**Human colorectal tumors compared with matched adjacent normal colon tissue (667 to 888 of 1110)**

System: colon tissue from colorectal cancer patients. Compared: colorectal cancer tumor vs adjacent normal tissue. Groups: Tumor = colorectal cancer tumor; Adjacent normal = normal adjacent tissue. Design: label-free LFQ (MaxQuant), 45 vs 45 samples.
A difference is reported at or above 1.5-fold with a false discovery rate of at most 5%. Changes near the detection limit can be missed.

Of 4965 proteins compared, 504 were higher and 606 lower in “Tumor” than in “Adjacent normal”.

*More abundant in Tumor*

| Gene name | Accession | Fold change | Replicates agreeing | q |
| --- | --- | --- | --- | --- |
| PKP3 | Q9Y446 | 1.7x | 40/44 | 2e-11 |
| YLPM1 | P49750 | 1.7x | 31/36 | 6e-07 |
| ALYREF | Q86V81 | 1.7x | 43/45 | 3e-11 |
| WDR33 | Q9C0J8 | 1.7x | 26/32 | 3e-05 |
| NPM1 | P06748 | 1.7x | 43/45 | 2e-12 |
| FUBP3 | Q96I24 | 1.7x | 41/45 | 5e-11 |
| TFB1M | Q8WVM0 | 1.7x | 21/27 | 0.0001 |
| GTF3C4 | Q9UKN8 | 1.7x | 29/31 | 3e-06 |
| AMACR | Q9UHK6 | 1.7x | 32/43 | 0.0004 |
| G3BP1 | Q13283 | 1.7x | 43/45 | 2e-14 |
| ANKRD22 | Q5VYY1 | 1.7x | 24/26 | 1e-06 |
| THEM6 | Q8WUY1 | 1.7x | 40/44 | 8e-08 |
| RBM28 | Q9NW13 | 1.7x | 10/14 | 0.01 |
| PTRH1 | Q86Y79 | 1.7x | 18/21 | 0.0002 |
| NUP188 | Q5SRE5 | 1.7x | 36/41 | 6e-08 |
| GAR1 | Q9NY12 | 1.7x | 34/39 | 7e-07 |
| ERO1A | Q96HE7 | 1.7x | 45/45 | 1e-12 |
| PPA1 | Q15181 | 1.7x | 43/45 | 4e-14 |
| DDX23 | Q9BUQ8 | 1.7x | 39/44 | 1e-08 |
| EPS8 | Q12929 | 1.7x | 35/45 | 1e-06 |
| BUD31 | P41223 | 1.7x | 35/38 | 6e-10 |
| MCMBP | Q9BTE3 | 1.7x | 26/29 | 9e-05 |
| TXNDC9 | O14530 | 1.6x | 12/15 | 0.002 |
| INPP5D | Q92835 | 1.6x | 33/42 | 1e-05 |
| TRMT10C | Q7L0Y3 | 1.6x | 39/43 | 8e-08 |
| SART1 | O43290 | 1.6x | 37/43 | 5e-07 |
| RPS23 | P62266 | 1.6x | 40/45 | 6e-10 |
| UBAP2 | Q5T6F2 | 1.6x | 4/4 | 0.04 |
| TMEM214 | Q6NUQ4 | 1.6x | 42/45 | 6e-09 |
| CSE1L | P55060 | 1.6x | 43/45 | 1e-12 |
| CACYBP | Q9HB71 | 1.6x | 42/45 | 3e-12 |
| TRAP1 | Q12931 | 1.6x | 42/45 | 8e-09 |
| RCN1 | Q15293 | 1.6x | 42/45 | 2e-11 |
| HSP90AB2P | Q58FF8 | 1.6x | 40/45 | 8e-08 |
| RBM3 | P98179 | 1.6x | 30/38 | 1e-05 |
| RCN2 | Q14257 | 1.6x | 35/41 | 8e-07 |
| PYM1 | Q9BRP8 | 1.6x | 19/21 | 7e-06 |
| LSM14A | Q8ND56 | 1.6x | 27/35 | 4e-05 |
| BAIAP2L1 | Q9UHR4 | 1.6x | 37/44 | 1e-07 |
| PFDN5 | Q99471 | 1.6x | 40/45 | 5e-10 |
| ZC3H15 | Q8WU90 | 1.6x | 26/35 | 2e-07 |
| IK | Q13123 | 1.6x | 33/38 | 1e-06 |
| PLRG1 | O43660 | 1.6x | 40/43 | 8e-10 |
| POLD1 | P28340 | 1.6x | 26/35 | 0.0001 |
| WDR75 | Q8IWA0 | 1.6x | 21/27 | 9e-05 |
| RCC2 | Q9P258 | 1.6x | 43/44 | 4e-11 |
| PRIM2 | P49643 | 1.6x | 14/17 | 0.002 |
| PSPH | P78330 | 1.6x | 30/41 | 5e-05 |
| MARCKSL1 | P49006 | 1.6x | 36/38 | 1e-08 |
| PTBP3 | O95758 | 1.6x | 43/44 | 3e-11 |
| SRSF7 | Q16629 | 1.6x | 41/45 | 1e-11 |
| PMPCA | Q10713 | 1.6x | 41/45 | 3e-10 |
| U2AF1 | Q01081 | 1.6x | 37/43 | 2e-08 |
| PRPF3 | O43395 | 1.6x | 35/41 | 7e-07 |
| RPL32 | P62910 | 1.6x | 37/45 | 4e-08 |
| PHRF1 | Q9P1Y6 | 1.6x | 5/7 | 0.05 |
| NCL | P19338 | 1.6x | 43/45 | 8e-12 |
| GMPS | P49915 | 1.6x | 42/45 | 8e-11 |
| NSUN2 | Q08J23 | 1.6x | 43/45 | 1e-11 |
| NTMT1 | Q9BV86 | 1.6x | 14/15 | 0.0001 |
| FUS | P35637 | 1.6x | 41/45 | 1e-09 |
| NAMPT | P43490 | 1.6x | 42/45 | 3e-10 |
| THOC3 | Q96J01 | 1.6x | 40/42 | 3e-08 |
| HNRNPU | Q00839 | 1.6x | 44/45 | 2e-13 |
| DIS3 | Q9Y2L1 | 1.6x | 41/44 | 6e-08 |
| CHD1L | Q86WJ1 | 1.6x | 6/7 | 0.04 |
| SMNDC1 | O75940 | 1.6x | 16/18 | 9e-06 |
| DKC1 | O60832 | 1.6x | 42/45 | 1e-09 |
| GTPBP10 | A4D1E9 | 1.6x | 20/25 | 0.0002 |
| MPRIP | Q6WCQ1 | 1.6x | 26/36 | 0.0003 |
| ILKAP | Q9H0C8 | 1.6x | 35/42 | 5e-06 |
| RPL38 | P63173 | 1.6x | 41/45 | 2e-09 |
| LIG1 | P18858 | 1.6x | 29/33 | 6e-06 |
| CPSF2 | Q9P2I0 | 1.6x | 40/42 | 5e-10 |
| TNKS1BP1 | Q9C0C2 | 1.6x | 40/45 | 2e-07 |
| PPP4R2 | Q9NY27 | 1.6x | 8/11 | 0.007 |
| INTS3 | Q68E01 | 1.6x | 21/28 | 0.0003 |
| HYPK | Q9NX55 | 1.6x | 22/23 | 3e-06 |
| BTF3L4 | Q96K17 | 1.6x | 37/43 | 3e-09 |
| RPS26/RPS26P11 | P62854 | 1.6x | 43/45 | 1e-12 |
| GEMIN5 | Q8TEQ6 | 1.6x | 27/38 | 0.002 |
| RNASEH2A | O75792 | 1.6x | 20/21 | 4e-05 |
| AKAP8 | O43823 | 1.6x | 16/18 | 0.0001 |
| TRIP12 | Q14669 | 1.6x | 39/44 | 2e-08 |
| GATAD2B | Q8WXI9 | 1.6x | 6/6 | 0.02 |
| OCIAD2 | Q56VL3 | 1.6x | 36/44 | 3e-06 |
| ADRM1 | Q16186 | 1.6x | 43/44 | 1e-11 |
| ARID1A | O14497 | 1.6x | 32/37 | 1e-06 |
| RNF213 | Q63HN8 | 1.6x | 40/45 | 1e-06 |
| TBRG4 | Q969Z0 | 1.6x | 38/45 | 3e-06 |
| CDC5L | Q99459 | 1.6x | 42/45 | 2e-10 |
| KDM3B | Q7LBC6 | 1.6x | 31/39 | 1e-05 |
| NAP1L1 | P55209 | 1.6x | 42/45 | 1e-08 |
| ZC3H14 | Q6PJT7 | 1.6x | 17/22 | 0.0005 |
| NUP133 | Q8WUM0 | 1.6x | 41/45 | 3e-09 |
| CPOX | P36551 | 1.6x | 41/45 | 1e-08 |
| CRYBG1 | Q9Y4K1 | 1.6x | 37/45 | 7e-06 |
| PUS1 | Q9Y606 | 1.6x | 38/43 | 2e-08 |
| GTF2I | P78347 | 1.6x | 41/45 | 1e-10 |
| SNRPC | P09234 | 1.6x | 15/17 | 0.0003 |
| TRMT112 | Q9UI30 | 1.6x | 34/39 | 2e-07 |
| IWS1 | Q96ST2 | 1.6x | 13/15 | 0.002 |
| RPL36 | Q9Y3U8 | 1.6x | 41/45 | 2e-10 |
| TRIM65 | Q6PJ69 | 1.6x | 9/9 | 0.001 |
| NQO1 | P15559 | 1.6x | 31/39 | 0.0002 |
| CD46 | P15529 | 1.6x | 35/43 | 2e-06 |
| FOXK1 | P85037 | 1.6x | 15/18 | 0.0009 |
| EDF1 | O60869 | 1.6x | 37/44 | 5e-07 |
| MISP | Q8IVT2 | 1.6x | 36/43 | 5e-06 |
| KPNA3 | O00505 | 1.6x | 34/39 | 1e-07 |
| SLC1A5 | Q15758 | 1.6x | 42/44 | 1e-08 |

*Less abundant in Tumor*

| Symbol | Accession | Fold change | Replicates agreeing | q |
| --- | --- | --- | --- | --- |
| CTSS | P25774 | 1.8x | 43/45 | 8e-09 |
| SYNPO2 | Q9UMS6 | 1.8x | 34/44 | 0.001 |
| RNASE6 | Q93091 | 1.8x | 15/17 | 0.0001 |
| ECI2 | O75521 | 1.8x | 40/45 | 5e-09 |
| IL4I1 | Q96RQ9 | 1.8x | 27/35 | 1e-05 |
| NDUFV1 | P49821 | 1.8x | 43/45 | 6e-11 |
| DPYSL3 | Q14195 | 1.8x | 38/45 | 9e-07 |
| H1-0 | P07305 | 1.8x | 42/45 | 2e-10 |
| FERMT2 | Q96AC1 | 1.8x | 39/45 | 3e-07 |
| DPYD | Q12882 | 1.8x | 23/28 | 0.0008 |
| MCAM | P43121 | 1.8x | 40/45 | 2e-09 |
| C1QC | P02747 | 1.8x | 39/45 | 3e-08 |
| DGKQ | P52824 | 1.8x | 10/10 | 0.0006 |
| FNBP1 | Q96RU3 | 1.8x | 41/45 | 4e-10 |
| GAA | P10253 | 1.8x | 41/45 | 9e-10 |
| IGHV6-1 | A0A0B4J1U7 | 1.7x | 19/24 | 0.001 |
| SERPING1 | P05155 | 1.7x | 40/45 | 1e-09 |
| ISYNA1 | Q9NPH2 | 1.7x | 30/35 | 2e-06 |
| MT-CO1 | P00395 | 1.7x | 35/38 | 4e-08 |
| SERPINA4 | P29622 | 1.7x | 39/45 | 3e-08 |
| ATP2B4 | P23634 | 1.7x | 44/45 | 2e-12 |
| ACADM | P11310 | 1.7x | 42/45 | 2e-10 |
| SMPD3 | Q9NY59 | 1.7x | 8/10 | 0.007 |
| COX4I1 | P13073 | 1.7x | 41/45 | 1e-11 |
| PDE5A | O76074 | 1.7x | 19/23 | 4e-05 |
| IGKV2-24/IGKV2D-24 | A0A0C4DH68 | 1.7x | 7/7 | 0.003 |
| ITIH1 | P19827 | 1.7x | 40/45 | 1e-08 |
| HLA-DPA1 | P20036 | 1.7x | 40/42 | 4e-08 |
| DNAJB4 | Q9UDY4 | 1.7x | 10/13 | 0.02 |
| SLC25A20 | O43772 | 1.7x | 39/42 | 4e-10 |
| PTGR1 | Q14914 | 1.7x | 40/45 | 3e-07 |
| GNA11 | P29992 | 1.7x | 44/45 | 3e-15 |
| ITGA5 | P08648 | 1.7x | 36/42 | 0.0005 |
| RMDN2 | Q96LZ7 | 1.7x | 39/41 | 2e-09 |
| TGM2 | P21980 | 1.7x | 39/45 | 9e-08 |
| NXPE4 | Q6UWF7 | 1.7x | 14/17 | 0.003 |
| CPT1A | P50416 | 1.7x | 43/45 | 2e-08 |
| ITIH2 | P19823 | 1.7x | 38/45 | 2e-07 |
| AHSG | P02765 | 1.7x | 40/45 | 2e-08 |
| PCCA | P05165 | 1.7x | 41/45 | 5e-07 |
| NDUFC1 | O43677 | 1.7x | 14/15 | 0.0002 |
| ANK3 | Q12955 | 1.7x | 40/44 | 6e-06 |
| ATP5PB | P24539 | 1.7x | 41/45 | 1e-12 |
| FAM3D | Q96BQ1 | 1.7x | 33/44 | 3e-05 |
| PROCR | Q9UNN8 | 1.7x | 32/38 | 2e-06 |
| SGSH | P51688 | 1.7x | 42/44 | 1e-09 |
| MAP2K6 | P52564 | 1.7x | 30/34 | 2e-07 |
| PDLIM3 | Q53GG5 | 1.7x | 35/44 | 3e-05 |
| HSPG2 | P98160 | 1.7x | 39/45 | 3e-08 |
| TUBB4A | P04350 | 1.7x | 29/35 | 5e-06 |
| ITGA1 | P56199 | 1.7x | 42/45 | 9e-09 |
| HPR | P00739 | 1.7x | 24/32 | 3e-06 |
| CPE | P16870 | 1.7x | 22/29 | 0.003 |
| PRKACB | P22694 | 1.7x | 41/45 | 2e-09 |
| ACAT1 | P24752 | 1.7x | 41/45 | 1e-08 |
| NDUFS2 | O75306 | 1.7x | 43/45 | 2e-12 |
| GIMAP4 | Q9NUV9 | 1.7x | 34/44 | 1e-07 |
| HLA-DQB1 | P01920 | 1.7x | 31/38 | 2e-06 |
| AZGP1 | P25311 | 1.7x | 41/45 | 5e-08 |
| PRDX6 | P30041 | 1.7x | 42/45 | 3e-11 |
| PECR | Q9BY49 | 1.7x | 18/24 | 0.0009 |
| TMOD2 | Q9NZR1 | 1.7x | 8/10 | 0.01 |
| EVL | Q9UI08 | 1.7x | 37/44 | 6e-07 |
| GALNT12 | Q8IXK2 | 1.7x | 31/39 | 2e-06 |
| ADH5 | P11766 | 1.7x | 43/45 | 3e-13 |
| GOT1 | P17174 | 1.7x | 44/45 | 3e-12 |
| PLVAP | Q9BX97 | 1.7x | 35/41 | 6e-08 |
| EMILIN1 | Q9Y6C2 | 1.7x | 43/45 | 2e-08 |
| BRD8 | Q9H0E9 | 1.7x | 10/14 | 0.04 |
| MYO1C | O00159 | 1.7x | 43/45 | 1e-12 |
| SERPINF2 | P08697 | 1.7x | 37/45 | 3e-07 |
| ATP2A3 | Q93084 | 1.7x | 37/45 | 7e-05 |
| CD99 | P14209 | 1.7x | 41/45 | 1e-08 |
| VWA5A | O00534 | 1.7x | 42/45 | 3e-08 |
| GLTP | Q9NZD2 | 1.7x | 37/42 | 7e-08 |
| HPF1 | Q9NWY4 | 1.7x | 12/15 | 0.002 |
| CNRIP1 | Q96F85 | 1.7x | 22/27 | 2e-05 |
| AKR1C3 | P42330 | 1.7x | 35/45 | 4e-05 |
| IGHG2 | P01859 | 1.7x | 40/45 | 1e-09 |
| SHMT1 | P34896 | 1.7x | 39/45 | 6e-08 |
| CTSA | P10619 | 1.7x | 41/44 | 7e-09 |
| NDUFS3 | O75489 | 1.7x | 43/45 | 2e-11 |
| MPI | P34949 | 1.7x | 41/44 | 4e-11 |
| IGLL5/IGLC1 | P0DOX8 | 1.7x | 40/45 | 2e-10 |
| RBKS | Q9H477 | 1.7x | 16/17 | 0.0002 |
| ITPR1 | Q14643 | 1.7x | 23/27 | 3e-05 |
| SCRN2 | Q96FV2 | 1.7x | 41/44 | 3e-10 |
| CAPN9 | O14815 | 1.7x | 17/20 | 0.0003 |
| NCKAP1L | P55160 | 1.7x | 36/43 | 6e-07 |
| SERPINF1 | P36955 | 1.7x | 38/45 | 1e-07 |
| TF | P02787 | 1.7x | 38/45 | 3e-08 |
| PTGR3 | Q8N4Q0 | 1.7x | 19/22 | 0.0001 |
| APOC3 | P02656 | 1.7x | 31/38 | 9e-05 |
| NDUFA8 | P51970 | 1.7x | 44/45 | 9e-11 |
| BTD | P43251 | 1.7x | 37/41 | 2e-07 |
| KNG1 | P01042 | 1.7x | 39/45 | 2e-08 |
| MYO1D | O94832 | 1.7x | 42/45 | 5e-06 |
| HLA-DMA | P28067 | 1.7x | 8/10 | 0.05 |
| ST6GALNAC6 | Q969X2 | 1.7x | 11/15 | 0.004 |
| CDH13 | P55290 | 1.7x | 39/44 | 1e-08 |
| RAB8B | Q92930 | 1.6x | 38/44 | 1e-10 |
| LHPP | Q9H008 | 1.6x | 39/44 | 4e-09 |
| P0DOX7 | P0DOX7 | 1.6x | 40/45 | 2e-08 |
| APOC1 | P02654 | 1.6x | 24/31 | 0.0006 |
| GPD1L | Q8N335 | 1.6x | 38/43 | 2e-08 |
| B4GALT4 | O60513 | 1.6x | 26/34 | 2e-05 |
| GNA13 | Q14344 | 1.6x | 43/45 | 8e-13 |
| PCYOX1 | Q9UHG3 | 1.6x | 44/45 | 4e-14 |
| BST2 | Q10589 | 1.6x | 21/27 | 9e-05 |
| MYO7B | Q6PIF6 | 1.6x | 35/44 | 9e-05 |
| VIM | P08670 | 1.6x | 42/45 | 6e-10 |